== Lipids in the lung of sedentary adult female F344 rats (reversed-phase positive-mode lipidomics) [1-210 of 420] ==

Lungs were collected from adult female Fischer 344 rats that served as sedentary controls in an 8-week treadmill endurance training study. Control rats were placed on a stationary treadmill for 15 minutes a day, five days a week, to match the handling of the trained animals. Lipids were extracted from powdered lung tissue and measured by untargeted reversed-phase liquid chromatography–mass spectrometry in positive ion mode.

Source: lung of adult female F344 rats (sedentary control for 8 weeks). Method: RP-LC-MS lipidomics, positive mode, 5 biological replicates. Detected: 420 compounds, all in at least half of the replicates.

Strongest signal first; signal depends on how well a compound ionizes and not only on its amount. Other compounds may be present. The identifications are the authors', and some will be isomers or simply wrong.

PC 32:0
PC 32:1
PC 34:1
PC 34:2
PC 36:4
PC 38:4
TG 52:1
PC 30:0
TG 52:2
TG 18:1_18:1_18:2
PC 36:2
SM 34:1;O2
TG 54:3
PC 36:1
TG 52:3
TG 50:2
PC 34:0
TG 16:0_16:0_18:1
TG 18:1_18:2_18:2
SM 40:1;O2
SM 42:2;O2
LPC 18:0
SM 42:1;O2
Carnitine
NAE 18:0
CAR 2:0
PC 38:5
PC 38:6
TG 50:3
PC 36:3
TG 54:2
PC O-32:1
PC 31:0
PC O-36:5
PE O-16:1/20:4
PE O-18:1/20:4
PE 18:0_20:4
TG 16:1_18:1_18:2
PC 34:3
PC O-32:0
SM 42:3;O2
PC O-36:4
TG 56:6
PE O-16:1/22:4
LPC 16:0
PC 36:5
SM 38:1;O2
PC O-34:1
PC O-38:5
PC 32:2
TG 48:1
PC 30:1
SM 40:2;O2
TG 14:0_16:0_18:2 or TG 14:0_16:1_18:1
TG 16:0_18:1_22:4
PE O-18:2/20:4 or PE O-16:1/22:5
PC 33:1
TG 54:1
PE 18:1_20:4
PC 38:3
PC 40:4
PC 33:0
PE 16:0_20:4
PE O-16:1/18:1 or PE O-18:2/16:0
PE O-16:1/22:6
PC 40:5
TG 16:0_16:0_16:0 or TG 14:0_16:0_18:0
PC O-38:4
TG 54:5
TG 56:7
PC O-34:2
PC 40:6
TG 16:1_16:1_18:2
PE O-18:1/22:4
PC O-38:6
TG 56:4
SM 36:1;O2
TG 56:3
DG 18:0_20:4
TG 16:0_18:2_20:4
SM 34:0;O2
PS 18:0_20:4
PE 18:0_22:4
TG 16:0_16:0_18:0
TG 16:1_18:2_18:2
PC 37:4
PC 35:1
PE 18:0_18:2
Cer 18:1;O2/24:0
TG 18:0_18:1_22:6
PE 36:1
Glycerophosphocholine
PC 34:4
PE 34:1
SM 34:1;O3
PC 38:2
SM 41:1;O2
TG 53:3
PE O-18:1/22:5
PC 28:0
TG 48:3
TG 16:0_18:2_18:3
PS 40:4
SM 35:1;O2
PE O-18:1/22:6
PC 40:8
TG 52:4
PC 31:1
PE 34:2
SM 36:0;O2
PE O-18:1/18:1
PE 40:5
PC 32:3
TG 51:3
PE 38:6
SM 38:2;O2
TG 16:0_18:1_22:6
PE 40:6
TG 56:2
TG 51:2
SM 34:2;O2
TG 12:0_16:0_18:1 or TG 10:0_18:0_18:1 or TG 14:0_16:0_16:1
CE 20:4
TG 53:2
PC O-34:0
PC 40:7
PE O-18:2/22:4
PE O-18:2/18:1
TG 53:4
PE 36:3
TG 58:6
TG 18:2_18:2_20:4
PC 35:2
TG 56:8
TG 58:9
TG 16:0_16:0_22:6
PE O-37:5
TG 54:4
PC 38:1
TG 18:2_18:2_22:4
TG 14:0_16:0_16:0 or TG 12:0_16:0_18:0
PC 36:0
TG 58:8
PC 40:2
PC O-30:0
PG 36:2
TG 46:2
PE O-18:2/22:6
TG 18:2_18:2_18:3
CAR 4:0
CAR 16:0
TG 15:0_16:0_18:0 or TG 16:0_16:0_17:1 or TG 16:0_16:1_17:0
TG 16:0_16:0_20:0
LPC 18:2
TG 49:2
PC 41:3
LPC 18:1
Cholesterol
PG 36:4
PC O-38:7
Cer 18:1;O2/22:0
PS 36:2
Cer 18:1;O2/24:1
PS 40:5
Cer 18:2;O2/24:0
PC O-40:6
PC 40:1
DG 16:0_18:1
PC 42:5
SM 41:2;O2
PE 18:0_20:3
Cer 18:1;O2/16:0
TG 58:3
PC O-36:3
PE O-38:4
PC O-40:7
SM 42:0;O2
PE 40:7
SM 36:2;O2
PC O-40:4
TG 18:0_18:0_20:4
CAR 18:1
DG 18:0_18:2
PS 40:6
TG 58:5
TG 54:7
PC 38:7
TG 58:4
Sphingosine
DG 18:1_18:2
PE 38:5
PE O-36:4
DG 16:0_18:2
LPC 20:4
TG 55:4
TG 38:2
PC 35:4
CAR 3:0
TG 53:1
DG 18:0_22:4
PE O-16:1_20:3
TG 55:2
SM 39:1;O2
PC 39:4
CAR 18:0
TG 55:3
PE 36:5
DG 18:1_20:4
TG 51:4
DG 16:0_20:4

Phosphatidylcholines dominate the strongest signals, led by PC 32:0 (largely dipalmitoyl-PC, the main surface-active lipid of pulmonary surfactant), with PC 32:1 and PC 30:0 also prominent. Intensities in positive mode reflect how readily each class ionizes, so choline-containing lipids are favoured over other classes. Triacylglycerols also rank highly and may partly come from blood and other fat-containing tissue within the lung.